== Phosphoinositide species profile of mouse colon ==

Colon from perfused 8-week-old male C57BL/6J mice was rinsed, frozen and powdered. Phosphoinositide lipids were extracted under acid conditions and methylated so that supercritical fluid chromatography–mass spectrometry could separate the regioisomers. Phosphatidylinositol (PI) is phosphorylated at positions 3, 4 and 5 of its inositol ring by specific kinases to give seven signalling lipids.

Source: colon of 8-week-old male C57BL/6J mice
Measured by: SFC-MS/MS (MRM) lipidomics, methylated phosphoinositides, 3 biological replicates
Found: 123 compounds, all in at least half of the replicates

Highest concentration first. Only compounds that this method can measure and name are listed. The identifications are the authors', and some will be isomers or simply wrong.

PI 38:4; PI 38:3; PI 40:6; PI 38:5; PI 36:2; PI 38:6; PI 36:1; PI 40:5; PI 34:1: seen in 2 of 3; PI 32:0: seen in 2 of 3; PI 38:2; PIP 38:4; PIP2(4,5) 38:4; PI 32:1: seen in 2 of 3; PI 40:4; PI 40:7; PI 36:5; PIP2(4,5) 38:3; PIP 38:3; PI 36:0; PIP 36:2; PIP 34:1; PIP 36:3; PIP 34:2; PIP2(4,5) 36:3; PIP 36:1; PIP2(4,5) 36:2; PIP 36:4; PI 40:3.
PIP2(4,5) 36:4; PIP 38:5; PIP2(4,5) 38:5; PIP2(4,5) 34:1; PIP2(3,4) 38:4; PIP2(3,5) 38:4; PIP2(4,5) 36:1; PI 36:6: seen in 2 of 3; PIP2(4,5) 34:2; PIP 38:2; PIP 40:6; PIP 34:0; PIP2(4,5) 38:2; PIP 40:5; PIP2(4,5) 40:6; PIP 40:4; PIP 38:6; PIP2(4,5) 32:0; PIP 36:0; PIP2(3,4) 38:3; PIP 36:5; PIP2(4,5) 38:6; PIP2(3,5) 38:3; PIP2(4,5) 40:5; PIP2(3,5) 36:2; PIP2(4,5) 34:0; PIP 32:1; PIP2(4,5) 40:4; PIP2(4,5) 32:1.
PIP 40:7; PIP 40:3; PIP 36:6; PIP 32:2; PIP2(3,5) 34:1; PIP2(3,5) 36:4; PIP2 36:2; PIP2 34:1; PIP2(4,5) 36:5; PIP2(3,4) 36:4; PIP2(4,5) 36:0; PIP2(3,5) 36:3; PIP2(3,5) 34:2; PIP2 34:2; PIP2(3,4) 38:5; PIP2(4,5) 40:7; PIP2(4,5) 40:3; PIP2(3,5) 38:5; PIP2(3,5) 38:2; PIP3 38:4; PIP2(3,5) 40:5; PIP2(3,4) 40:6; PIP2(3,4) 36:3; PIP2(3,5) 40:4; PIP2(3,4) 40:5; PIP2(3,5) 38:6; PIP2(3,4) 38:2; PIP2 32:1; PIP2(4,5) 32:2.
PIP2(3,5) 32:1; PIP2(3,4) 40:4; PIP2(3,4) 38:6; PIP3 38:3; PIP3 34:1; PIP3 36:3; PIP2(3,5) 36:5; PIP2(3,5) 40:7; PIP2(3,5) 40:3; PIP3 36:4; PIP3 38:6; PIP3 38:5; PIP2(4,5) 36:6; PIP3 40:6; PIP3 34:2; PIP2(3,4) 36:5; PIP2(3,4) 40:3; PIP3 36:1: seen in 2 of 3; PIP3 36:2; PIP2(3,4) 40:7; PIP2(3,4) 36:6; PIP3 40:4; PIP3 34:0; PIP3 32:0: seen in 2 of 3; PIP3 40:3; PIP2(3,5) 32:2; PIP3 38:2; PIP2 32:2; PIP3 32:2.
PIP3 36:6; PIP3 32:1; PIP3 36:5; PIP3 40:5; PIP3 40:7: seen in 2 of 3; PIP3 36:0; PIP2(3,5) 36:6: seen in 2 of 3.

Phosphatidylinositol species dominate, led by PI 38:4, with PI 38:3, 40:6, 38:5 and 36:2 following. Among phosphorylated forms, the 38:4 monophosphate and PI(4,5)P2 38:4 are the most abundant, while 3-phosphorylated bis-phosphates are far lower.